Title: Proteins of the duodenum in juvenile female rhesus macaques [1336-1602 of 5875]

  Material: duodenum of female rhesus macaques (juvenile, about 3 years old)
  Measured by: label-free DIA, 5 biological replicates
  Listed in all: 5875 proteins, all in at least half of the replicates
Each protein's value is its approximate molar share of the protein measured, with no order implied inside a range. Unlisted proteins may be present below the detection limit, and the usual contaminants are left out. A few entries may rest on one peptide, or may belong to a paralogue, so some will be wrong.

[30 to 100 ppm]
  A0A1D5Q082
  A0A1D5Q271
  A0A1D5Q2E7
  A0A1D5Q2L0
  A0A1D5Q3M8
  A0A1D5Q582
  A0A1D5Q5K4
  A0A1D5QB71
  A0A1D5QEI2
  A0A1D5QG32
  A0A1D5QGI9
  A0A1D5QHI0
  A0A1D5QJB5
  A0A1D5QKD3
  A0A1D5QMF5
  A0A1D5QQM1
  A0A1D5QRG4
  A0A1D5QSQ9
  A0A1D5QST3
  A0A1D5QUD4
  A0A1D5QUF4
  A0A1D5QUI1
  A0A1D5QVR9
  A0A1D5QY25
  A0A1D5R1C2
  A0A1D5R2C0
  A0A1D5R5V0
  A0A1D5R901
  A0A1D5R9A4
  A0A1D5RAG9
  A0A1D5RDC1
  A0A1D5RGD0
  A0A1D5RJ46
  A0A1D5RKP9
  A0A1D5RL54
  AARS1 – Alanine--tRNA ligase
  ABCD3 – ATP-binding cassette sub-family D member 3
  ACOT4 – palmitoyl-CoA hydrolase
  AHSA1 – Activator of 90 kDa heat shock protein ATPase homolog 1
  AKAP12 – A-kinase anchoring protein 12
  ALDH16A1 – Aldehyde dehydrogenase family 16 member A1
  ALDH18A1 – Delta-1-pyrroline-5-carboxylate synthase
  AP2A1 – AP-2 complex subunit alpha
  AP2A2 – AP-2 complex subunit alpha
  APMAP – Adipocyte plasma membrane-associated protein
  APOOL – MICOS complex subunit
  ARL6IP1 – ARL6 interacting reticulophagy regulator 1
  ARPC1A – Actin-related protein 2/3 complex subunit
  ATP1B3 – Sodium/potassium-transporting ATPase subunit beta
  ATP6V1A – V-type proton ATPase catalytic subunit A
  B1NL86 – Cytochrome P450 3A
  BAX – Apoptosis regulator BAX
  BGN – Biglycan
  BZW1 – Basic leucine zipper and W2 domains 1
  C14H11orf54 – Mediator complex subunit 17
  CAMK2D – calcium/calmodulin-dependent protein kinase
  CARHSP1 – Calcium-regulated heat-stable protein 1
  CCAR2 – Cell cycle and apoptosis regulator 2
  CEPT1 – Choline/ethanolaminephosphotransferase 1
  CFAP44 – Cilia- and flagella-associated protein 44
  CHMP1B – Charged multivesicular body protein 1b
  CHMP2A – Charged multivesicular body protein 2A
  CLDN3 – Claudin
  CLIC4 – Chloride intracellular channel protein
  CLU – Clusterin
  CMA1 – Chymase
  CNN2 – Calponin
  CNN3 – Calponin
  CNP – 2',3'-cyclic-nucleotide 3'-phosphodiesterase
  COX1 – Cytochrome c oxidase subunit 1
  CPT1A – Carnitine O-palmitoyltransferase 1, liver isoform
  CYFIP1 – Cytoplasmic FMR1-interacting protein 1 isoform a
  CYP3A66 – Cytochrome P450 3A
  CYP4F8 – Cytochrome P450 family 4 subfamily F member 8
  DBNL – Drebrin-like protein
  DDAH2 – DDAH family member 2, ADMA-independent
  DERA – Deoxyribose-phosphate aldolase
  DERL1 – Derlin
  DPP4 – Dipeptidyl peptidase 4
  EFHD2 – EF-hand domain family member D2
  EGK_00310 – NADP-dependent oxidoreductase domain-containing protein
  EGK_02871 – Small ribosomal subunit protein eS10
  EGK_03076 – Xaa-Pro aminopeptidase 3
  EGK_03108 – NADH dehydrogenase [ubiquinone] 1 alpha subcomplex subunit 6
  EGK_04130 – Thioredoxin reductase 1, cytoplasmic
  EGK_05469 – Mannosyl-oligosaccharide glucosidase
  EGK_05658 – LIM and senescent cell antigen-like-containing domain protein
  EGK_06115 – Neuroblast differentiation-associated protein AHNAK
  EGK_06285 – Mitochondrial carrier homolog 2
  EGK_07364 – Stomatin
  EGK_08060 – Mitochondrial 2-oxoglutarate/malate carrier protein
  EGK_08894 – Beta-2-glycoprotein 1
  EGK_09942 – Perilipin-4
  EGK_10645 – Cytochrome P450
  EGK_11172 – Ig-like domain-containing protein
  EGK_12791 – Carboxylic ester hydrolase
  EGK_13649 – Argininosuccinate lyase
  EGK_14008 – Mitochondrial-processing peptidase subunit beta
  EGK_14505 – Thiopurine S-methyltransferase
  EGK_14672 – ATP-binding cassette sub-family F member 1
  EGK_18575 – Eukaryotic translation initiation factor 5
  EGK_20384 – Peptidyl-prolyl cis-trans isomerase D
  EGK_20722 – Ku domain-containing protein
  EGK_21421 – Sec1 family domain-containing protein 1
  EHD4 – EH domain containing 4
  EIF3H – Eukaryotic translation initiation factor 3 subunit H
  EIF3I – Eukaryotic translation initiation factor 3 subunit I
  EML6 – EMAP like 6
  ENAH – Protein enabled homolog
  ENSA – Alpha-endosulfine
  ERGIC1 – Endoplasmic reticulum-Golgi intermediate compartment protein
  ETFDH – Electron transfer flavoprotein-ubiquinone oxidoreductase
  F1D882 – Anti-quaternary epitope monoclonal antibody heavy chain
  F6RUW5
  F6VZ47
  F6WB73
  F6WLV7
  F6XY31
  F6YNZ9
  F6Z6Q9
  F7BA07
  F7BZC6
  F7ERJ8
  F7FA51
  F7GTZ5
  F7HHF9 – 26S proteasome regulatory subunit 4
  F7HI62 – Microtubule-associated proteins 1A/1B light chain 3B
  F7HNJ3
  F7HTP1
  FAH – Fumarylacetoacetase
  FAHD2A – Fumarylacetoacetate hydrolase domain containing 2A
  FARSB – Phenylalanine--tRNA ligase beta subunit
  FKBP5 – peptidylprolyl isomerase
  FSCN1 – Fascin
  FUBP3 – Far upstream element-binding protein 3
  G6PD – Glucose-6-phosphate 1-dehydrogenase
  GFM1 – Elongation factor G, mitochondrial
  GLB1 – Beta-galactosidase
  GLRX3 – Glutaredoxin-3
  GPX4 – Glutathione peroxidase
  GRB10 – Growth factor receptor bound protein 10
  GSPT1 – Eukaryotic peptide chain release factor GTP-binding subunit ERF3A isoform 1
  H9H3D3
  HAGH – Hydroxyacylglutathione hydrolase, mitochondrial
  HAUS6 – HAUS augmin like complex subunit 6
  HCLS1 – Hematopoietic lineage cell-specific protein
  HMGB3 – High mobility group protein B3
  HMGCS2 – Hydroxymethylglutaryl-CoA synthase
  HNRNPF – Heterogeneous nuclear ribonucleoprotein F
  HNRNPLL – Heteroous nuclear ribonucleoprotein L like
  HSPH1 – Heat shock protein 105 kDa
  IMPA1 – Inositol-1-monophosphatase
  ITGB4 – Integrin beta
  KCNS3 – Delayed-rectifier potassium channel regulatory subunit KCNS3
  KIF1B – plus-end-directed kinesin ATPase
  LBR – Delta(14)-sterol reductase LBR
  LIN7C – Protein lin-7 homolog
  LOC106992427 – RNA-binding protein 14
  LOC106999361 – Dehydrogenase/reductase (SDR family) member 4
  LOC694289 – Guanine nucleotide-binding protein G(s) subunit alpha
  LOC702125 – AAA+ ATPase domain-containing protein
  LPCAT3 – Lysophospholipid acyltransferase 5
  LSM7 – U6 snRNA-associated Sm-like protein LSm7
  MCU – Calcium uniporter protein
  MFHAS1 – Malignant fibrous histiocytoma-amplified sequence 1
  MPP1 – 55 kDa erythrocyte membrane protein
  MPRIP – Myosin phosphatase Rho-interacting protein
  MRPS36 – 28S ribosomal protein S36, mitochondrial
  MTX2 – Metaxin-2
  NAAA – N-acylethanolamine-hydrolyzing acid amidase
  NAGA – Alpha-galactosidase
  NAP1L1 – Nucleosome assembly protein 1-like 1
  NAT8 – N-acetyltransferase 8 (putative)
  ND1 – NADH-ubiquinone oxidoreductase chain 1
  ND6 – NADH-ubiquinone oxidoreductase chain 6
  NDRG1 – N-myc downstream regulated 1
  NDUFA5 – NADH dehydrogenase [ubiquinone] 1 alpha subcomplex subunit 5
  NME3 – Nucleoside diphosphate kinase
  NUCB1 – Nucleobindin-1
  NUDT21 – Cleavage and polyadenylation specificity factor subunit 5
  NUDT5 – ADP-sugar pyrophosphatase
  OSTF1 – Osteoclast-stimulating factor 1
  PACSIN2 – ADP ribosylation factor GTPase activating protein 3
  PAFAH1B2 – Platelet-activating factor acetylhydrolase IB subunit alpha2
  PAPSS1 – Bifunctional 3'-phosphoadenosine 5'-phosphosulfate synthase 1
  PC – Pyruvate carboxylase
  PDAP1 – PDGFA associated protein 1
  PDCD10 – Programmed cell death 10
  PDE12 – 2',5'-phosphodiesterase 12
  PDLIM4 – PDZ and LIM domain protein 4
  PER1 – Period circadian regulator 1
  PICALM – Phosphatidylinositol-binding clathrin assembly protein
  PITPNA – Phosphatidylinositol transfer protein alpha isoform
  PLD3 – 5'-3' exonuclease PLD3
  PLXNB1 – Plexin-B1
  PML – Protein PML
  POSTN – Periostin
  PPP3CA – Serine/threonine-protein phosphatase
  PRKACB – cAMP-dependent protein kinase
  PRTFDC1 – Hypoxanthine phosphoribosyltransferase
  PRXL2A – Peroxiredoxin-like 2A
  PSMB3 – Proteasome subunit beta
  PSMD12 – 26S proteasome non-ATPase regulatory subunit 12
  PSMD6 – 26S proteasome non-ATPase regulatory subunit 6
  PSMD7 – 26S proteasome non-ATPase regulatory subunit 7
  PSMD8 – 26S proteasome non-ATPase regulatory subunit 8
  PTGES2 – Prostaglandin E synthase 2
  Q5I2P8 – Alpha-defensin 5
  RAB13 – Ras-related protein Rab-13
  RAB21 – Ras-related protein Rab-21
  RAP1A – small monomeric GTPase
  RASAL1 – RAS protein activator like 1
  RBBP9 – Serine hydrolase RBBP9
  RBM8A – RNA-binding protein 8A
  RCC1 – Regulator of chromosome condensation
  RCC2 – Protein RCC2
  RCN1 – Reticulocalbin-1
  RER1 – Protein RER1
  RETSAT – All-trans-retinol 13,14-reductase
  RHOC – Rho-related GTP-binding protein RhoC
  RHOG – Rho-related GTP-binding protein RhoG
  RTRAF – RNA transcription, translation and transport factor protein
  S100P – S100 calcium binding protein P
  SCCPDH – Saccharopine dehydrogenase-like oxidoreductase
  SDF2L1 – SDF2L1
  SEC22B – Vesicle-trafficking protein SEC22b
  SEC23IP – SEC23-interacting protein
  SELENOH – Selenoprotein H
  SEPTIN8 – Septin
  SF3A3 – Splicing factor 3A subunit 3
  SFXN1 – Sidoreflexin
  SFXN3 – Sidoreflexin
  SLC12A2 – Solute carrier family 12 member 2
  SLC25A13 – Electrogenic aspartate/glutamate antiporter SLC25A13, mitochondrial
  SNRNP200 – U5 small nuclear ribonucleoprotein 200 kDa helicase
  SNRPE – Small nuclear ribonucleoprotein E
  SNX3 – Sorting nexin-3
  SOD3 – Superoxide dismutase [Cu-Zn]
  SPTBN2 – Spectrin beta chain
  SRP14 – Signal recognition particle 14 kDa protein
  SRP68 – Signal recognition particle subunit SRP68
  SRPRB – Signal recognition particle receptor subunit beta
  SSRP1 – FACT complex subunit SSRP1
  SULT2A1 – Sulfotransferase
  TAP2 – Antigen peptide transporter 2
  TAPBP – Tapasin
  TES – Testin
  THRAP3 – Thyroid hormone receptor associated protein 3
  TIMM10 – Mitochondrial import inner membrane translocase subunit
  TMEM205 – Transmembrane protein 205
  TNXB – Tenascin XB
  TPP2 – Tripeptidyl-peptidase 2
  TPPP – Tubulin polymerization-promoting protein
  TROVE2 – RNA-binding protein RO60
  TSN – Translin
  U2AF1 – U2 small nuclear RNA auxiliary factor 1
  U2AF2 – Splicing factor U2AF subunit
  UBA2 – SUMO-activating enzyme subunit 2
  UBE2I – Ubiquitin conjugating enzyme E2 I
  UBL5 – Ubiquitin-like protein 5
  UGGT1 – UDP-glucose ceramide glucosyltransferase-like 1
  UPF1 – Regulator of nonsense transcripts 1
  URB1 – URB1 ribosome biosis homolog
  VAT1 – Synaptic vesicle membrane protein VAT-1 homolog
  VWA1 – von Willebrand factor A domain-containing protein 1
  WDR64 – WD repeat domain 64
  YARS1 – Tyrosine--tRNA ligase